Canis lupus TIMM21 (Translocase of inner mitochondrial membrane 21)

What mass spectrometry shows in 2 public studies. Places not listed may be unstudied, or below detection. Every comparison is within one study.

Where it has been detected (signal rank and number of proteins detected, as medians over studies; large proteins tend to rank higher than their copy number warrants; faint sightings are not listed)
- endothelial colony-forming cells; no. 4500 of 7200 (1 study)

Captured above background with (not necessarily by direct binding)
- claudin 10b pull-down vs GFP alone — anti-GFP pull-downs from MDCK-C7 cells expressing tagged human claudins or GFP — quantified only in Claudin 10b (n=4)
- claudin 14 pull-down vs GFP alone — anti-GFP pull-downs from MDCK-C7 cells expressing tagged human claudins or GFP — 4.3× (n=4)
- claudin 15 pull-down vs GFP alone — anti-GFP pull-downs from MDCK-C7 cells expressing tagged human claudins or GFP — quantified only in Claudin 15 (n=4)
- claudin 18.2 pull-down vs GFP alone — anti-GFP pull-downs from MDCK-C7 cells expressing tagged human claudins or GFP — quantified only in Claudin 18.2 (n=4)